## Mus musculus Cars2 – Probable cysteine--tRNA ligase, mitochondrial

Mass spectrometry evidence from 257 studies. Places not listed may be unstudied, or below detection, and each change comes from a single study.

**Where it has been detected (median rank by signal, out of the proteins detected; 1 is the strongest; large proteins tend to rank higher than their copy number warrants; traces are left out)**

- mini-oocytes [rank 860 of 6000 (1 study)]
- tibialis anterior muscle [rank 710 of 2800 (1 study)]
- right ventricle [rank 1100 of 4800 (4 studies, 950 to 1200)]
- full-grown oocytes [rank 1100 of 4200 (1 study)]
- left ventricle [rank 1200 of 4700 (6 studies, 1000 to 1800)]
- late 2-cell embryo [rank 1200 of 5200 (2 studies, 1200 to 1300)]
- heart left ventricle [rank 1100 of 4200 (3 studies, 940 to 1500)]
- left atrium [rank 1300 of 5300 (2 studies, 990 to 1600)]
- cardiomyocytes [rank 760 of 1800 (3 studies, 650 to 1100)]
- right atrium [rank 1400 of 5500 (2 studies, 1100 to 1700)]
- MII oocytes [rank 1400 of 5200 (2 studies, 1300 to 1500)]
- quadriceps muscle [rank 1300 of 4700 (2 studies, 1300 to 1400)]
- late 1-cell embryo [rank 1400 of 5200 (2 studies, 1400 to 1500)]
- heart infarct border zone [rank 1100 of 2900 (1 study)]
- heart [rank 1400 of 4200 (25 studies, middle half 1100 to 1700)]
- hepatocytes [rank 1900 of 7100 (2 studies, 1800 to 2000)]
- cardiac outflow tract [rank 1900 of 6200 (1 study)]
- hepatoma cells [rank 2400 of 8600 (1 study)]
- adipose tissue [rank 2100 of 6500 (1 study)]
- thoracic aorta [rank 2600 of 7900 (1 study)]
- midbrain [rank 2200 of 5100 (1 study)]
- kidney tubules [rank 2500 of 6100 (2 studies, 2400 to 2500)]
- brown adipose tissue [rank 2300 of 4700 (7 studies, 1100 to 3000)]
- striatum [rank 2600 of 5700 (5 studies, 2200 to 4900)]
- oocytes [rank 2100 of 3700 (3 studies, 1400 to 2400)]
- soleus muscle [rank 2500 of 5000 (3 studies, 2100 to 3000)]
- kidney [rank 2700 of 5800 (17 studies, middle half 2600 to 3400)]
- diaphragm [rank 2800 of 6100 (1 study)]
- NSC-34 cells [rank 2900 of 6300 (1 study)]
- gastrocnemius muscle [rank 2400 of 4300 (2 studies, 2400 to 2500)]
- glomerulus [rank 3100 of 7200 (2 studies, 1800 to 4500)]
- colon epithelium (Mus musculus with Citrobacter rodentium) [rank 3000 of 6300 (1 study)]
- hippocampal neurons [rank 3200 of 7300 (2 studies, 2300 to 4200)]
- brain endothelial cells [rank 2800 of 5500 (3 studies, 2700 to 3900)]
- small cell lung cancer cells [rank 2900 of 5700 (1 study)]
- dentate gyrus [rank 2700 of 4700 (1 study)]
- IMG microglial cells [rank 3400 of 7700 (2 studies, 2200 to 4600)]
- cerebellum [rank 3200 of 6900 (3 studies, 3100 to 4400)]
- B16-F10 cells [rank 3400 of 7400 (1 study)]
- Y1 cells [rank 2300 of 3400 (1 study)]
- N9 microglia [rank 3200 of 6300 (1 study)]
- liver [rank 3100 of 6000 (37 studies, middle half 2700 to 3600)]
- marginal zone B cells [rank 2800 of 4900 (1 study)]
- splenic marginal zone B cells [rank 2800 of 4900 (1 study)]
- prefrontal cortex [rank 3300 of 6200 (3 studies, 3000 to 4300)]
- activated CD4+ T cells [rank 2800 of 4600 (2 studies, 2700 to 2900)]
- Th17 cells [rank 3200 of 6000 (1 study)]
- cultured hippocampal neurons [rank 2800 of 4400 (1 study)]
- thalamus [rank 4000 of 8800 (1 study)]
- pancreas [rank 3600 of 7400 (2 studies, 3500 to 3700)]
- cerebral cortex [rank 3500 of 6800 (5 studies, 2900 to 4500)]
- naive CD4+ T cells [rank 2900 of 4500 (1 study)]
- spermatogonia [rank 3700 of 7300 (1 study)]
- ML-1 cells [rank 3700 of 7100 (1 study)]
- pancreatic islets [rank 4100 of 8500 (2 studies, 2800 to 5300)]
- embryonic stem cells [rank 3300 of 5700 (11 studies, middle half 3100 to 4000)]
- GT1-7 cells [rank 2900 of 4200 (1 study)]
- spermatocytes [rank 3700 of 7000 (1 study)]
- LM3 cells [rank 3400 of 5800 (1 study)]
- hippocampus [rank 3500 of 5800 (11 studies, middle half 3000 to 3700)]
- stomach [rank 3900 of 7400 (2 studies, 3000 to 4800)]
- nucleus accumbens [rank 3400 of 5400 (1 study)]
- splenic red pulp macrophages [rank 3700 of 6400 (1 study)]
- immortalized bone marrow-derived macrophages [rank 3300 of 4900 (3 studies, 3100 to 3700)]
- cortical astrocytes [rank 3800 of 6500 (1 study)]
- small intestine epithelium [rank 3300 of 4900 (1 study)]
- podocytes [rank 4100 of 7400 (1 study)]
- brain [rank 3900 of 6600 (17 studies, middle half 3300 to 4200)]
- lung [rank 4500 of 8500 (4 studies, 3800 to 5100)]
- embryonic fibroblasts [rank 4400 of 8200 (5 studies, 2100 to 5800)]
- MIN6 cells [rank 4400 of 8300 (1 study)]
- hypothalamus [rank 4100 of 7100 (3 studies, 3000 to 4500)]
- primary neurons [rank 4700 of 9200 (1 study)]
- cortical neurons [rank 4000 of 6500 (4 studies, 3700 to 4100)]
- retina [rank 4000 of 6700 (2 studies, 3900 to 4200)]
- large intestine [rank 4200 of 7300 (1 study)]
- MH22a cells [rank 4000 of 6300 (1 study)]
- colon epithelial cells [rank 4100 of 6800 (1 study)]
- skeletal muscle [rank 3900 of 6100 (2 studies, 2300 to 5500)]
- B cells [rank 4200 of 6800 (2 studies, 4100 to 4300)]
- BV-2 cells [rank 4600 of 8100 (1 study)]
- small intestine [rank 4300 of 6900 (1 study)]
- visceral adipose tissue [rank 4800 of 8700 (1 study)]
- intestinal epithelial cells [rank 4400 of 7300 (1 study)]
- activated B cells [rank 4600 of 7800 (2 studies, 4000 to 5200)]
- spinal cord stem cell cultures [rank 4600 of 7700 (1 study)]
- glomeruli [rank 5200 of 9700 (1 study)]
- CD4+ T cells [rank 4500 of 7400 (3 studies, 2300 to 4800)]
- CD8+ T cells [rank 4400 of 6800 (4 studies, 4200 to 5100)]
- subcutaneous adipose tissue [rank 4900 of 8700 (1 study)]
- neuroblastoma tumor [rank 4800 of 8200 (2 studies, 3500 to 6100)]
- testis [rank 4900 of 8400 (3 studies, 2700 to 5300)]
- bone marrow-derived macrophages [rank 4800 of 7800 (1 study)]
- peritoneal macrophages [rank 4500 of 6800 (1 study)]
- gonadal adipose tissue [rank 4400 of 6400 (1 study)]
- Th2 cells [rank 4600 of 7100 (1 study)]
- pluripotent stem cells [rank 4600 of 7000 (1 study)]
- bone marrow inflammatory monocytes [rank 4500 of 6700 (1 study)]
- kidney glomerulus [rank 5300 of 8800 (1 study)]
- round spermatids [rank 4800 of 7000 (1 study)]
- blood progenitor cells [rank 5200 of 8300 (1 study)]
- lymph node T cells [rank 4800 of 7000 (1 study)]
- colon [rank 5600 of 9400 (2 studies, 4600 to 6700)]
- microglia [rank 5100 of 7400 (3 studies, 3500 to 5800)]
- forebrain [rank 5200 of 7600 (1 study)]
- spinal cord macrophages [rank 5700 of 8400 (1 study)]

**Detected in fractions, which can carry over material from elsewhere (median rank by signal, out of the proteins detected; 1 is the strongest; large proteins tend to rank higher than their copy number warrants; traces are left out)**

- heart, mitochondria [rank 330 of 2400 (2 studies, 230 to 420)]
- brown adipose tissue, mitochondria [rank 780 of 4300 (1 study)]
- heart left ventricle, soluble fraction [rank 740 of 3800 (1 study)]
- heart, membranes [rank 1400 of 4900 (1 study)]

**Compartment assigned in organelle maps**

- mitochondrion [cortical neurons, primary neurons, E14TG2a cells]

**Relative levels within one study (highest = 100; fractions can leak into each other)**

- right ventricle 100, left atrium 48, right atrium 44, left ventricle 39
- kidney 100, lung 28, thymus 11, spleen 10
- heart 100, skeletal muscle 21, brain 18, kidney 16, down to spleen 7
- fractions of 4T1 cells: motile vesicles 100, blebbisomes 79, 2800 g pellet 28, large extracellular vesicles 7

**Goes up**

- crude mitochondrial fraction from brown adipose tissue of adult mice | cold (6 °C) for 7 days vs thermoneutrality (30 °C) | 2.2x (n=3)
- mouse embryonic fibroblasts and early iPSC colonies during reprogramming with Yamanaka factors | CYLD-deficient vs wild-type, day 3 of reprogramming | 1.7x (n=3)
- mouse embryonic fibroblasts and early iPSC colonies during reprogramming with Yamanaka factors | CYLD-deficient vs wild-type, day 4 of reprogramming | 1.8x (n=3)
- mouse embryonic fibroblasts and early iPSC colonies during reprogramming with Yamanaka factors | day 3 vs day 0 of reprogramming, CYLD-deficient | 1.7x (n=3)
- gastrocnemius muscle of adult male mice | COX10 knockout vs wild type | 1.6x (n=3)
- immortalized bone-marrow-derived macrophages from mice | Pam3CSK4 priming then transfected Kdo2-lipid A vs untreated | 1.7x (n=3)
- kidney of C57BL/6J mice | 4 weeks vs 1 week of age | 3x (n=10)
- Slc33a1 knockout KPK mouse lung cancer cells | Slc33a1 knockout with empty vector vs Slc33a1 cDNA add-back | 1.3x (n=3)
- liver tissue of adult male C57BL/6N mice on a high-fat diet | IMT vs vehicle, both on a high-fat diet | 1.8x (n=3)
- mouse MH22a hepatoma cells | tirapazamine-resistant subline (kept in 5 µM tirapazamine) vs parental line | 1.3x (n=3)
- pancreatic islets of female mice | beta-cell Vps41 knockout vs floxed control | 2.1x (n=3)
- subcutaneous white adipose tissue of male C57BL/6J mice | cold (5 °C) vs thermoneutral (30 °C), 3 weeks | 1.9x (n=5)

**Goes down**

- splenic CD23+ B cells from mice, purified and stimulated in vitro | TLR9 ligand added vs none, in wild-type B cells stimulated with anti-IgM and anti-CD40 | 1.4x (n=4)
- splenic CD23+ B cells from mice, purified and stimulated in vitro | TLR9 ligand added vs none, in Rock1 knockout B cells stimulated with anti-IgM and anti-CD40 | 1.4x (n=4)
- B cells purified from lymph nodes of adult C57BL/6 mice | anti-CD40 (40 h) vs naive | 1.6x (n=3)
- EpCAM+ colonic epithelial cells sorted from distal colon of C57BL/6 mice | wild-type C. rodentium-attached cells (6 dpi) vs uninfected | 1.3x (n=3)
- mouse embryonic stem cells (E14TG2a) differentiated towards epiblast-like cells | 72 h of epiblast-like cell induction vs untreated | 1.7x (n=4)
- mouse E14Tg2a embryonic stem cells | serum/LIF steady state vs 2iL ground state | 3x (n=3)
- mouse E14Tg2a embryonic stem cells | 2iL to serum/LIF for 1 day vs 2iL | 1.8x (n=3)
- mouse E14Tg2a embryonic stem cells | 2iL to serum/LIF for 7 days vs 2iL | 1.5x (n=3)
- heart tissue of mice | heterozygous Chchd10 mutant knock-in vs wild type | 1.4x (n=4)
- liver of mice | liver-specific Lonp1 knockout vs wild type | 1.5x (n=3)
- cytoplasmic fraction of livers from 3-month-old C57BL/6 mice | hepatocyte-specific Atg7 knockout vs control | 2.6x
- lung tissue of mice | bleomycin-induced fibrosis at day 28 vs healthy day 0 | 1.7x (n=4)
- cultured primary mouse mast cells | IgE and IL-4 vs untreated | 2x (n=4)
- cultured primary mouse mast cells | IgE and IL-33 vs untreated | 1.9x (n=4)
- cultured primary mouse mast cells | IL-4 and IL-33 vs untreated | 2.7x (n=4)
- cultured primary mouse mast cells | IgE, IL-4 and IL-33 vs untreated | 2.7x (n=4)
- oocytes isolated from mouse ovaries | postnatal day 5 vs day 2 | 1.8x (n=6)
- right ventricle of mice | Pkp2 conditional knockout vs control | 1.6x (n=5)
- testes of adult mice | Mov10l1 conditional knockout vs littermate control | 2.9x (n=5)

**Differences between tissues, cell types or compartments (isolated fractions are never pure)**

- extracellular vesicles from mouse 4T1 breast cancer cells | MoVes vs small EVs | quantified only in MoVes (n=3)
- extracellular vesicles from mouse 4T1 breast cancer cells | MoVes vs large EVs | 11x higher (n=3)
- Mus musculus | kidney vs brain | 1.5x higher (n=2)
- Mus musculus | kidney vs brain | 1.6x higher (n=2)
- Mus musculus | lung vs kidney | 4.1x lower (n=3)
- heart tissue of mice | right atrium vs right ventricle | 2.2x lower (n=3)